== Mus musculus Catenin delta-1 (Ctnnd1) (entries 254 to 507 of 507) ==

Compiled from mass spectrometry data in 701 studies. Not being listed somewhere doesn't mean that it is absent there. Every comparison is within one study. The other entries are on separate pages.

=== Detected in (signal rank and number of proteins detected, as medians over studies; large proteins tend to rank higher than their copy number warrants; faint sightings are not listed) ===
• nucleus accumbens [#2100 of 5400 (1 study)]
• heart infarct border zone [#1500 of 2900 (1 study)]
• corpus callosum [#2000 of 5100 (2 studies, 1500 to 2500)]
• dentate gyrus [#1800 of 3800 (2 studies, 1600 to 1900)]
• bone marrow [#2300 of 6200 (3 studies, 1700 to 2400)]
• Neuro-2a cells [#2400 of 6900 (3 studies, 1000 to 2900)]
• olfactory bulb [#1800 of 3600 (3 studies, 1100 to 2300)]
• lineage-negative bone marrow cells [#1900 of 4000 (1 study)]
• full-grown oocytes [#1700 of 3200 (2 studies, 1500 to 1900)]
• Hoxb8-derived macrophages [#2000 of 4300 (1 study)]
• cortical cultures (Mus musculus with Human alphaherpesvirus 1) [#1900 of 4100 (1 study)]
• osteoclasts [#1800 of 3400 (1 study)]
• soleus muscle [#2200 of 4900 (4 studies, 2000 to 2400)]
• tibialis anterior muscle [#1700 of 3000 (1 study)]
• peritoneal exudate cells [#2400 of 4700 (1 study)]
• tendon [#2100 of 3600 (1 study)]
• gastrocnemius muscle [#2500 of 4700 (2 studies, 1600 to 3300)]
• peritoneal mast cells [#2500 of 4700 (1 study)]
• quadriceps muscle [#2500 of 4700 (2 studies, 1700 to 3400)]
• brainstem [#2600 of 5000 (2 studies, 2000 to 3300)]
• forearm bone [#3000 of 6400 (1 study)]
• bone marrow monocytes [#2500 of 4100 (1 study)]
• femur [#3100 of 6200 (1 study)]
• cortex [#2900 of 5400 (2 studies, 1600 to 4200)]
• cortical GFP-negative cells [#2800 of 4700 (1 study)]
• oocytes [#2600 of 3900 (2 studies, 1300 to 3800)]
• pelvis [#3400 of 6100 (1 study)]
• blood myeloid cells [#4100 of 6000 (1 study)]
• mammary xenograft tumor (Homo sapiens with Mus musculus) [#5100 of 8100 (1 study)]

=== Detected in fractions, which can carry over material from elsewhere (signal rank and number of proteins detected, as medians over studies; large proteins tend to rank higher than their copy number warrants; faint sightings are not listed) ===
• dermal microvascular endothelial cells, extracellular vesicles [#40 of 3300 (1 study)]
• TKE2 cells, extracellular vesicles [#38 of 1200 (1 study)]
• 4T1 cells, extracellular vesicles [#45 of 1100 (1 study)]
• pancreatic cancer cells, cell surface [#44 of 590 (1 study)]
• intestine, integral membranes [#87 of 1900 (1 study)]
• embryonic fibroblasts, membranes [#130 of 3700 (1 study)]
• intestinal organoids, mitochondria [#120 of 2700 (1 study)]
• iKras PDAC cells, OOPS organic phase [#120 of 2600 (1 study)]
• 4T1 cells, small extracellular vesicles [#140 of 3300 (2 studies, 95 to 180)]
• lung, nuclear extract [#220 of 7400 (1 study)]
• primary myoblasts, cytoplasm [#170 of 3800 (1 study)]
• lung, integral membranes [#130 of 2200 (1 study)]
• C2C12 cells, cytoplasm [#230 of 6900 (1 study)]
• small intestinal epithelial cells, membranes [#240 of 6400 (1 study)]
• 4T1 cells, big extracellular vesicles [#80 of 620 (1 study)]
• iKras PDAC cells, RNA-bound proteins (OOPS interface) [#170 of 2200 (1 study)]
• GT1-7 cells, light organelle pellet [#220 of 3500 (1 study)]
• 4T1 cells, microvesicles [#83 of 460 (1 study)]
• GT1-7 cells, mitochondria [#240 of 3400 (1 study)]
• liver, extracellular matrix [#270 of 2800 (1 study)]
• pluripotent stem cells, chromatin [#380 of 5600 (1 study)]
• prefrontal cortex, synaptic membranes [#290 of 3100 (1 study)]
• lung, soluble fraction [#230 of 1900 (1 study)]
• epiblast stem cells, chromatin [#340 of 4000 (1 study)]
• urinary bladder, integral membranes [#240 of 1800 (1 study)]
• brain, membranes [#380 of 4300 (2 studies, 320 to 440)]
• embryonic stem cells, mitotic chromosomes [#320 of 3100 (1 study)]
• embryonic stem cells, cell surface [#190 of 1000 (1 study)]
• RAW264.7 cells, phagosomes [#330 of 2800 (1 study)]
• pancreas, soluble fraction [#400 of 4000 (1 study)]
• liver, nuclear extract [#530 of 6500 (1 study)]
• B16-F10 cells, extracellular vesicles [#260 of 1500 (1 study)]
• embryonic stem cells, nuclear extract [#380 of 3200 (2 studies, 350 to 410)]
• MC3T3-E1 osteoblasts, extracellular vesicles [#180 of 650 (1 study)]
• B16-F1R2 cells, extracellular vesicles [#280 of 1500 (1 study)]
• J774 macrophages, light membranes [#410 of 3100 (1 study)]
• hepatic stellate cells, membranes [#460 of 3900 (1 study)]
• heart, membranes [#530 of 4900 (1 study)]
• kidney, integral membranes [#330 of 1700 (1 study)]
• lung, insoluble fraction [#350 of 2000 (1 study)]
• hippocampus, synaptic membranes [#440 of 2900 (1 study)]
• kidney, nuclear extract [#700 of 7200 (1 study)]
• MC3T3-E1 cells, matrix vesicles [#340 of 1600 (1 study)]
• bone marrow-derived dendritic cells, phagosomes [#420 of 2300 (1 study)]
• C2C12 cells, nucleus [#670 of 5800 (1 study)]
• cerebral cortex, synaptoneurosomes [#870 of 8600 (1 study)]
• bone marrow-derived macrophages, phagosomes [#440 of 2100 (1 study)]
• brain and spinal cord, myelin [#630 of 4400 (1 study)]
• B16-F1 cells, extracellular vesicles [#380 of 1500 (1 study)]
• prostate dorsolateral lobe, extracellular matrix [#340 of 1200 (1 study)]
• liver, mitochondria [#480 of 2100 (2 studies, 410 to 540)]
• spleen, integral membranes [#500 of 2200 (1 study)]
• small intestinal epithelial cells, cytosol [#750 of 4900 (1 study)]
• heart left ventricle, soluble fraction [#660 of 3800 (1 study)]
• striatum, synaptic membranes [#590 of 3000 (1 study)]
• striatum, synaptosomes [#1000 of 7800 (1 study)]
• frontal cortex, synaptosomes [#640 of 3000 (1 study)]
• cerebellum, synaptic membranes [#660 of 3000 (1 study)]
• brain, synaptic vesicles [#670 of 3100 (1 study)]
• embryonic stem cells, nucleus [#830 of 4200 (3 studies, 710 to 1200)]
• stem cells, chromatin [#890 of 4600 (1 study)]
• brain endothelial cells, extracellular vesicles [#920 of 4900 (1 study)]
• liver, cytoplasm [#1100 of 6600 (1 study)]
• early differentiated embryonic stem cells, chromatin [#880 of 4200 (1 study)]
• hippocampus, FACS-sorted mossy fiber synaptosomes [#680 of 2400 (1 study)]
• cerebral cortex, synaptosomes [#1100 of 6400 (2 studies, 540 to 1700)]
• lung, extracellular vesicles [#840 of 3600 (1 study)]
• spinal cord, insoluble fraction [#880 of 3800 (1 study)]
• tail tendon, soluble fraction [#740 of 2600 (1 study)]
• embryonic stem cells, cytosol [#880 of 3300 (1 study)]
• E0771 LM2 cells, plasma membrane [#900 of 3300 (1 study)]
• retina, membranes [#1100 of 4200 (1 study)]
• hippocampus, synaptosomes [#1200 of 5000 (3 studies, 610 to 1900)]
• brown adipose tissue, mitochondria [#1200 of 4300 (1 study)]
• brain, synaptoneurosomes [#1200 of 4300 (1 study)]
• bone marrow, membranes [#1800 of 8900 (1 study)]
• embryonic stem cells, chromatin [#1600 of 6100 (2 studies, 1200 to 1900)]
• bone marrow, cytoplasm [#1700 of 7300 (1 study)]
• brain microvessels, microvascular fragments [#2600 of 9100 (1 study)]

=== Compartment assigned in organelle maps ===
• plasma membrane [cortical neurons, E14TG2a cells]

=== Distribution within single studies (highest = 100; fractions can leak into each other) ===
• blastocyst 100, morula 13
• glomerular endothelial cells 100, podocytes 36, mesangial cells 34
• kidney 100, liver 93, brain 48
• lung 100, kidney 5
• blastocyst 100, morula 48, late 2-cell embryo 43, 8-cell embryo 38, down to MII oocytes 28
• liver 100, kidney 95, brain 53
• lung 100, large intestine 82, stomach 68, small intestine 65, down to skeletal muscle 10
• sciatic nerve 100, paw skin 76, dorsal root ganglion 40, dorsal spinal cord 19
• fractions of neural stem cells: nucleus 100, whole 62, cytosol 37
• fractions of 4T1 cells: small extracellular vesicles 100, blebbisomes 53, motile vesicles 35, large extracellular vesicles 34, down to 2800 g pellet 7

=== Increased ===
• TLR9 ligand added vs none, in wild-type B cells stimulated with anti-IgM and anti-CD40, in splenic CD23+ B cells from mice, purified and stimulated in vitro: 2.3-fold (n=4)
• TLR9 ligand added vs none, in Rock1 knockout B cells stimulated with anti-IgM and anti-CD40, in splenic CD23+ B cells from mice, purified and stimulated in vitro: 2.2-fold (n=4)
• blastocyst vs full-grown oocyte, in blastocysts from C57BL/6J female x PWK/PhJ male mice, cultured in vitro from 8-cell embryos vs full-grown oocytes of C57BL/6J female mice: 5.2-fold (n=2)
• Compound 27 Elovl1 inhibitor (5 days) vs vehicle, in cytoplasmic fraction of bone marrow cells from INR leukemic mice co-cultured with bone marrow endothelial cells: 1.6-fold (n=3)
• Compound 27 Elovl1 inhibitor (7 days) vs vehicle, in membrane fraction of bone marrow cells from INR leukemic mice co-cultured with bone marrow endothelial cells: 1.8-fold (n=3)
• leukemia with homozygous mutant IL7R vs control pro/pre-B cells, in sorted CD45-intermediate B220-intermediate IgM-negative pro- and pre-B cell precursors from bone marrow of mice: quantified only in IL7R hom leukemia (n=3)
• COX10 knockout vs wild type, in gastrocnemius muscle of adult male mice: 1.6-fold (n=3)
• Rbm20 R636Q knock-in vs wild type, in NP-40 soluble fraction of left ventricles of 14-17 week old mice: 1.3-fold (n=6)
• LPS (24 h) vs untreated, in MARCKS knockout cells, in immortalized mouse macrophages with CRISPR MARCKS knockout: 1.7-fold (n=3)
• Pkd1nl/nl vs wild type, in extracted fraction of kidneys from mice: 3.1-fold (n=4)
• SEKI melanoma xenograft cachexia vs tumour-free controls, females, in liver of BALB/c nude mice: 1.3-fold (n=2)
• day 21 vs day 7 of osteogenic differentiation, in matrix vesicles isolated from extracellular matrix of MC3T3-E1 mouse osteoblast cultures: 1.4-fold (n=3)
• tirapazamine-resistant subline (kept in 5 µM tirapazamine) vs parental line, in mouse MH22a hepatoma cells: 1.5-fold (n=3)
• postnatal day 10 vs day 5, in oocytes isolated from mouse ovaries: 1.6-fold (n=6)
• postnatal day 15 vs day 10, in oocytes isolated from mouse ovaries: 1.8-fold (n=6)

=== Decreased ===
• 120 h vs 0 h, in mouse embryonic stem cell-derived gastruloids: 1.5-fold (n=3)
• day 4 neutrophils vs day 0 progenitors, control cells, in neutrophils differentiated from mouse Hoxb8 cells for 4 days vs mouse Hoxb8 cell-derived progenitors, before differentiation: 32-fold (n=3)
• Slc6a6 (TauT) knockout vs wild type, in Lin-negative leukemia stem cells sorted from spleens of leukemic mice: 1.6-fold (n=5)
• high-fat diet with ethanol in drinking water vs untreated, in peptidisc membrane protein library from liver of mice: 1.6-fold (n=3)
• bleomycin vs saline, in Vcan heterozygous mice, in lung tissue of mice: 1.6-fold (n=3)
• valinomycin vs vehicle, in mouse NIH-3T3 fibroblasts: 2.3-fold (n=3)
• valinomycin with oleic acid vs valinomycin alone, in mouse NIH-3T3 fibroblasts: 1.6-fold (n=3)
• IFN-γ activation vs resting, in phagosomes isolated from RAW264.7 mouse macrophages: 1.6-fold (n=3)
• IRE1 knockout vs wild type, in murine T cells: 2.3-fold (n=3)

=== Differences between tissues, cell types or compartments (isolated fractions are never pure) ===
• MoVes vs small EVs, in extracellular vesicles from mouse 4T1 breast cancer cells: 2.5-fold lower (n=3)
• brain capillary fraction vs whole brain lysate, in Mus musculus: 2.5-fold higher (n=4)
• isolated brain endothelial cells vs full brain tissue, in Mus musculus: 4.5-fold higher (n=4)
• cerebellum vs hippocampus, males, in Mus musculus synaptic membranes: 1.6-fold lower (n=4)
• cerebellum vs frontal cortex, in Mus musculus: 1.8-fold lower (n=8)
• distal vs proximal colon epithelium, in Mus musculus: 1.5-fold lower (n=4)
• dorsal spinal cord vs dorsal root ganglia, in Mus musculus: 2-fold lower (n=6)
• hippocampus vs cerebral cortex, in Mus musculus: 1.6-fold lower (n=16)
• kidney vs brain, in Mus musculus: 2.1-fold higher (n=2)
• kidney vs brain, in Mus musculus: 1.8-fold higher (n=2)
• kidney vs liver, ZT10, in Mus musculus nuclear extract: 1.6-fold lower (n=3)
• liver vs brain, in Mus musculus: 2-fold higher (n=2)
• liver vs brain, in Mus musculus: 1.9-fold higher (n=2)
• lung vs kidney, in Mus musculus: 17-fold higher (n=3)
• lung vs liver, in Mus musculus membranes: 22-fold higher (n=3)
• lung vs liver, ZT7, in Mus musculus nuclear extract: 1.7-fold higher (n=3)
• lung vs liver, ZT10, in Mus musculus nuclear extract: 3-fold higher (n=3)
• mesangial cells vs endothelial cells, in Mus musculus: 2.9-fold lower (n=5)
• nucleus vs whole cell input, in mouse neural stem cells: 1.6-fold higher (n=4)
• nucleus vs cytosol, in mouse neural stem cells: 2.6-fold higher (n=4)
• pDC vs cDC1, in Mus musculus: 3.6-fold lower (n=4)
• podocytes vs endothelial cells, in Mus musculus: 2.7-fold lower (n=5)
• outer nuclear layer vs photoreceptor segments, in control mice, in Mus musculus: 5.4-fold higher (n=6)
• epithelial cell-enriched fraction vs whole jejunum tissue, in Mus musculus: 1.9-fold higher (n=9)

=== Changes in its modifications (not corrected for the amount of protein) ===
• S11 phosphorylation (P30999): 30 min of epiblast-like cell induction vs untreated, in mouse embryonic stem cells (E14TG2a) differentiated towards epiblast-like cells: 7.4-fold lower (n=4)
• S11 phosphorylation (P30999): 1 h of epiblast-like cell induction vs untreated, in mouse embryonic stem cells (E14TG2a) differentiated towards epiblast-like cells: 10-fold lower (n=4)
• S230 phosphorylation (P30999): insulin (100 nM, 10 min) vs no insulin, in control cells, in mouse 3T3-L1 adipocytes differentiated in culture: 1.5-fold lower (n=6)
• S230 phosphorylation (P30999): insulin (100 nM, 10 min) vs no insulin, in antimycin A-treated cells, in mouse 3T3-L1 adipocytes differentiated in culture: 1.6-fold lower (n=4)
• S230 phosphorylation (P30999): TNF vs untreated, both insulin-stimulated, in mouse 3T3-L1 adipocytes differentiated in culture: 1.9-fold higher (n=4)
• S230 phosphorylation (P30999): TNF vs untreated, both unstimulated, in mouse 3T3-L1 adipocytes differentiated in culture: 1.8-fold higher (n=4)
• S230 phosphorylation (P30999): long-acting glucagon analogue vs vehicle, chow diet, in liver of mice: 2.1-fold lower (n=4)
• S230 phosphorylation (P30999): full-length Fgfr2 overexpression vs GFP, in mouse NMuMG mammary epithelial cells stably expressing the indicated construct: 1.6-fold higher (n=4)
• S252 phosphorylation (P30999): insulin (100 nM, 10 min) vs no insulin, in control cells, in mouse 3T3-L1 adipocytes differentiated in culture: 1.5-fold lower (n=6)
• S252 phosphorylation (P30999): insulin (100 nM, 10 min) vs no insulin, in antimycin A-treated cells, in mouse 3T3-L1 adipocytes differentiated in culture: 1.6-fold lower (n=4)
• S252 phosphorylation (P30999): TNF vs untreated, both insulin-stimulated, in mouse 3T3-L1 adipocytes differentiated in culture: 1.6-fold higher (n=4)
• S252 phosphorylation (P30999): ruxolitinib and EPO vs EPO alone, wild-type JAK2, in mouse Ba/F3 pro-B cells expressing JAK2: 1.9-fold lower (n=4)
• S252 phosphorylation (P30999): etoposide (0.5 µM, 4 h) vs untreated, in mouse embryonic stem cells grown in SILAC medium: 1.8-fold higher (n=2)
• S252 phosphorylation (UID19628): 0.1 Gy X-rays vs unirradiated, 0.5 h after irradiation, in mouse IB10 embryonic stem cells: 1.5-fold higher (n=6)
• S252 phosphorylation (UID19628): 1 Gy X-rays vs unirradiated, 0.5 h after irradiation, in mouse IB10 embryonic stem cells: 1.5-fold higher (n=6)
• S252 phosphorylation (P30999): 450 mOsm/l medium vs 350 mOsm/l control, both at 37 °C, in quiescent primary lung fibroblasts from mice, grown to confluence in culture: 1.5-fold higher (n=2)
• S252 phosphorylation (P30999): day 3 vs day 1 after plating, Erk1 R84H, in mouse NIH3T3 cell clones stably expressing human Erk1: 2.4-fold lower (n=3)
• S268 phosphorylation (P30999): insulin (100 nM, 10 min) vs no insulin, in antimycin A-treated cells, in mouse 3T3-L1 adipocytes differentiated in culture: 1.5-fold lower (n=4)
• S268 phosphorylation (P30999): dexamethasone vs untreated, both insulin-stimulated, in mouse 3T3-L1 adipocytes differentiated in culture: 1.9-fold higher (n=4)
• S268 phosphorylation (P30999): TNF vs untreated, both insulin-stimulated, in mouse 3T3-L1 adipocytes differentiated in culture: 1.6-fold higher (n=4)
• S268 phosphorylation (P30999): TNF vs untreated, both unstimulated, in mouse 3T3-L1 adipocytes differentiated in culture: 1.6-fold higher (n=4)
• S268 phosphorylation (P30999): JAK2 V617F vs wild-type JAK2, both untreated, in mouse Ba/F3 pro-B cells expressing JAK2: 2.2-fold lower (n=4)
• S268 phosphorylation (UID90369): 0.1 Gy X-rays vs unirradiated, 0.5 h after irradiation, in mouse IB10 embryonic stem cells: 1.5-fold higher (n=6)
• S268 phosphorylation (P30999): hepatocyte Lkb1 knockout vs wild type, fasted, in liver of adult male fasted mice with inducible hepatocyte-specific Lkb1 deletion or Cre-negative Lkb1 flox littermate controls: 12-fold lower (n=4)
• S268 phosphorylation (P30999): 450 mOsm/l medium vs 350 mOsm/l control, both at 37 °C, in quiescent primary lung fibroblasts from mice, grown to confluence in culture: 1.5-fold higher (n=2)
• S268 phosphorylation (P30999): full-length Fgfr2 overexpression vs GFP, in mouse NMuMG mammary epithelial cells stably expressing the indicated construct: 1.5-fold higher (n=4)
• S269 phosphorylation (P30999): BVD-523 vs no inhibitor, Erk1 R84S, day 3, in mouse NIH3T3 cell clones stably expressing human Erk1: 3-fold lower (n=3)
• S320 phosphorylation (P30999): full-length Fgfr2 overexpression vs GFP, in mouse NMuMG mammary epithelial cells stably expressing the indicated construct: 1.9-fold higher (n=4)
• S320 phosphorylation (P30999): Fgfr2 lacking exon 18 overexpression vs GFP, in mouse NMuMG mammary epithelial cells stably expressing the indicated construct: 2.4-fold higher (n=4)
• S346 phosphorylation (P30999): HBSS starvation (1 h) vs fed DMEM, in ULK1-re-expressing cells, in ULK1/ULK2 double knockout mouse embryonic fibroblasts: 1.7-fold higher (n=5)
• S346 phosphorylation (P30999): full-length Fgfr2 overexpression vs GFP, in mouse NMuMG mammary epithelial cells stably expressing the indicated construct: 1.6-fold higher (n=4)
• S346 phosphorylation (P30999): Fgfr2 lacking exon 18 vs full-length Fgfr2, in mouse NMuMG mammary epithelial cells stably expressing the indicated construct: 1.6-fold lower (n=4)
• S346 phosphorylation (P30999): Fgfr2 lacking exon 18 fused to Bicc1 vs full-length Fgfr2 fused to Bicc1, in mouse NMuMG mammary epithelial cells stably expressing the indicated construct: 1.6-fold lower (n=3)
• S349 phosphorylation (P30999): 450 mOsm/l medium vs 350 mOsm/l control, both at 37 °C, in quiescent primary lung fibroblasts from mice, grown to confluence in culture: 1.3-fold higher (n=2)
• S349 phosphorylation (P30999): BVD-523 vs no inhibitor, wild-type Erk1, day 3, in mouse NIH3T3 cell clones stably expressing human Erk1: 2.8-fold lower (n=3)
• S349 phosphorylation (P30999): full-length Fgfr2 overexpression vs GFP, in mouse NMuMG mammary epithelial cells stably expressing the indicated construct: 1.6-fold higher (n=4)
• S352 phosphorylation (P30999): dexamethasone vs untreated, both insulin-stimulated, in mouse 3T3-L1 adipocytes differentiated in culture: 1.6-fold higher (n=4)
• S352 phosphorylation (P30999): MEK inhibitor vs DMSO, in mouse Ba/F3 pro-B cells expressing JAK2 V617F: 5-fold lower (n=4)
• S352 phosphorylation (P30999): BVD-523 vs no inhibitor, wild-type Erk1, day 3, in mouse NIH3T3 cell clones stably expressing human Erk1: 4.1-fold lower (n=3)
• S352 phosphorylation (P30999): BVD-523 vs no inhibitor, Erk1 R84S, day 3, in mouse NIH3T3 cell clones stably expressing human Erk1: 2.5-fold lower (n=3)
• S352 phosphorylation (P30999): full-length Fgfr2 overexpression vs GFP, in mouse NMuMG mammary epithelial cells stably expressing the indicated construct: 1.7-fold higher (n=4)
• S352 phosphorylation (P30999): Fgfr2 lacking exon 18 overexpression vs GFP, in mouse NMuMG mammary epithelial cells stably expressing the indicated construct: 1.5-fold higher (n=4)
• S352 phosphorylation (P30999): norepinephrine (30 min) vs untreated, in isolated pancreatic islets of mice: 1.5-fold higher (n=3)
• S4 phosphorylation (P30999): 32 °C vs 37 °C, both in 350 mOsm/l medium, in quiescent primary lung fibroblasts from mice, grown to confluence in culture: 1.9-fold lower (n=2)
• S47 phosphorylation (P30999): day 3 vs day 1 after plating, Erk1 R84H, in mouse NIH3T3 cell clones stably expressing human Erk1: 3.2-fold higher (n=3)
• S857 phosphorylation (P30999): norepinephrine (30 min) vs untreated, in isolated pancreatic islets of mice: 1.4-fold higher (n=3)
• S862 phosphorylation (UID90366): 0.1 Gy X-rays vs unirradiated, 0.5 h after irradiation, in mouse IB10 embryonic stem cells: 1.7-fold higher (n=6)
• S864 phosphorylation (P30999): TrkC D240A;D242A knock-in vs wild type, in cortex of 4-6 week-old mice: 1.3-fold lower (n=4)
• S864 phosphorylation (P30999): long-acting glucagon analogue vs vehicle, chow diet, in liver of mice: 3.7-fold higher (n=4)
• S864 phosphorylation (P30999): long-acting glucagon analogue vs vehicle, wild type on high-fat diet, in liver of mice: 3-fold higher (n=4)
• S899 phosphorylation (P30999): HBSS starvation (1 h) vs fed DMEM, in ULK1-re-expressing cells, in ULK1/ULK2 double knockout mouse embryonic fibroblasts: 1.8-fold higher (n=5)
• S899 phosphorylation (P30999): 72 h of epiblast-like cell induction vs untreated, in mouse embryonic stem cells (E14TG2a) differentiated towards epiblast-like cells: 2.4-fold higher (n=4)
• S899 phosphorylation (P30999): 32 °C vs 37 °C, both in 350 mOsm/l medium, in quiescent primary lung fibroblasts from mice, grown to confluence in culture: 1.5-fold lower (n=2)
• S920 phosphorylation (P30999): TNF vs untreated, both insulin-stimulated, in mouse 3T3-L1 adipocytes differentiated in culture: 1.6-fold higher (n=4)
• S920 phosphorylation (P30999): HBSS starvation (1 h) vs fed DMEM, in ULK1-re-expressing cells, in ULK1/ULK2 double knockout mouse embryonic fibroblasts: 2-fold higher (n=5)
• S920 phosphorylation (P30999): human ULK1 re-expression vs vector control, both starved in HBSS, in ULK1/ULK2 double knockout mouse embryonic fibroblasts: 2.3-fold higher (n=5)
• S920 phosphorylation (P30999): AgRP neuron-activating transgene vs control genotype, both with intact Npy, 4 h stimulation, in liver of mice: 1.8-fold higher (n=6)
• S920 phosphorylation (P30999): long-acting glucagon analogue vs vehicle, chow diet, in liver of mice: 3.9-fold higher (n=4)
• S920 phosphorylation (P30999): day 3 vs day 1 after plating, wild-type Erk1, in mouse NIH3T3 cell clones stably expressing human Erk1: 2.3-fold lower (n=3)
• T310 phosphorylation (P30999): dexamethasone vs untreated, both unstimulated, in mouse 3T3-L1 adipocytes differentiated in culture: 1.5-fold lower (n=4)
• T863 phosphorylation (UID131980): 0.1 Gy X-rays vs unirradiated, 0.5 h after irradiation, in mouse IB10 embryonic stem cells: 1.7-fold higher (n=6)
• T863 phosphorylation (UID131980): 0.1 Gy X-rays vs unirradiated, 4 h after irradiation, in mouse IB10 embryonic stem cells: 1.5-fold higher (n=6)
• T863 phosphorylation (UID131980): 1 Gy X-rays vs unirradiated, 4 h after irradiation, in mouse IB10 embryonic stem cells: 1.9-fold higher (n=6)
• T869 phosphorylation (P30999): day 3 vs day 1 after plating, Erk1 R84H, in mouse NIH3T3 cell clones stably expressing human Erk1: 3.6-fold lower (n=3)
• T869 phosphorylation (P30999): BVD-523 vs no inhibitor, Erk1 R84S, day 3, in mouse NIH3T3 cell clones stably expressing human Erk1: 3-fold lower (n=3)
• T869 phosphorylation (P30999): full-length Fgfr2 overexpression vs GFP, in mouse NMuMG mammary epithelial cells stably expressing the indicated construct: 1.6-fold higher (n=4)
• T869 phosphorylation (P30999): Fgfr2 lacking exon 18 overexpression vs GFP, in mouse NMuMG mammary epithelial cells stably expressing the indicated construct: 1.7-fold higher (n=4)
• T900 phosphorylation (UID61265): 0.1 Gy X-rays vs unirradiated, 0.5 h after irradiation, in mouse IB10 embryonic stem cells: 2-fold lower (n=6)
• T906 phosphorylation (P30999): insulin stimulation vs no insulin, both untreated, in 3T3-L1 adipocytes differentiated in culture from fibroblasts: 1.7-fold lower (n=4)
• T910 phosphorylation (UID131973): 0.1 Gy X-rays vs unirradiated, 0.5 h after irradiation, in mouse IB10 embryonic stem cells: 1.7-fold higher (n=6)
• T910 phosphorylation (UID131973): 1 Gy X-rays vs unirradiated, 4 h after irradiation, in mouse IB10 embryonic stem cells: 1.6-fold higher (n=6)
• T916 phosphorylation (P30999): TNF vs untreated, both unstimulated, in mouse 3T3-L1 adipocytes differentiated in culture: 1.7-fold higher (n=4)
• T916 phosphorylation (P30999): long-acting glucagon analogue vs vehicle, chow diet, in liver of mice: 8.9-fold higher (n=4)
• Y217 phosphotyrosine (P30999): Fgfr2 lacking exon 18 vs full-length Fgfr2, in mouse NMuMG mammary epithelial cells stably expressing the indicated construct: 2.5-fold lower (n=3)
• Y221 phosphotyrosine (P30999): Fgfr2 lacking exon 18 vs full-length Fgfr2, in mouse NMuMG mammary epithelial cells stably expressing the indicated construct: 2.5-fold lower (n=3)
• Y334 phosphotyrosine (P30999): Fgfr2 lacking exon 18 vs full-length Fgfr2, in mouse NMuMG mammary epithelial cells stably expressing the indicated construct: 2.5-fold higher (n=3)
• Y335 phosphotyrosine (P30999): Fgfr2 lacking exon 18 vs full-length Fgfr2, in mouse NMuMG mammary epithelial cells stably expressing the indicated construct: 4.5-fold higher (n=3)
• Y389 phosphotyrosine (P30999): Fgfr2 lacking exon 18 vs full-length Fgfr2, in mouse NMuMG mammary epithelial cells stably expressing the indicated construct: 2.5-fold higher (n=3)
• Y395 phosphotyrosine (P30999): Fgfr2 lacking exon 18 vs full-length Fgfr2, in mouse NMuMG mammary epithelial cells stably expressing the indicated construct: 1.6-fold higher (n=3)
• Y600 phosphotyrosine (P30999): Fgfr2 lacking exon 18 vs full-length Fgfr2, in mouse NMuMG mammary epithelial cells stably expressing the indicated construct: 2.3-fold higher (n=3)
• Y904 phosphorylation (P30999): Fgfr2 lacking exon 18 overexpression vs GFP, in mouse NMuMG mammary epithelial cells stably expressing the indicated construct: quantified only in Fgfr2-dE18 (n=4)
• Y904 phosphorylation (P30999): Fgfr2 lacking exon 18 fused to Bicc1 vs full-length Fgfr2 fused to Bicc1, in mouse NMuMG mammary epithelial cells stably expressing the indicated construct: 1.7-fold higher (n=3)
• Y904 phosphotyrosine (P30999): Fgfr2 lacking exon 18 vs full-length Fgfr2, in mouse NMuMG mammary epithelial cells stably expressing the indicated construct: 2-fold higher (n=3)
• Y96 phosphorylation (P30999): full-length Fgfr2 overexpression vs GFP, in mouse NMuMG mammary epithelial cells stably expressing the indicated construct: 3.5-fold higher (n=4)
• Y96 phosphorylation (P30999): Fgfr2 lacking exon 18 overexpression vs GFP, in mouse NMuMG mammary epithelial cells stably expressing the indicated construct: 7.6-fold higher (n=4)
• Y96 phosphorylation (P30999): Fgfr2 lacking exon 18 vs full-length Fgfr2, in mouse NMuMG mammary epithelial cells stably expressing the indicated construct: 2.2-fold higher (n=4)
• Y96 phosphorylation (P30999): Fgfr2 lacking exon 18 fused to Bicc1 vs full-length Fgfr2 fused to Bicc1, in mouse NMuMG mammary epithelial cells stably expressing the indicated construct: 1.8-fold higher (n=3)